# Hyaluronan and proteoglycan link protein 2 (HAPLN2) in Macaca fascicularis

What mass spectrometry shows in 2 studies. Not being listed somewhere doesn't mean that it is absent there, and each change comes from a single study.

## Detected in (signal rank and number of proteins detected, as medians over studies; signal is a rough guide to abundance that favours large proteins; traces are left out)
spinal cord [rank 110 of 5200 (1 study)]
cerebral cortex [rank 600 of 5300 (1 study)]

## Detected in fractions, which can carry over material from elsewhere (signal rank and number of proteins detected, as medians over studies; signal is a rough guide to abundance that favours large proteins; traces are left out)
cerebral cortex, synaptosomes [rank 380 of 7900 (1 study)]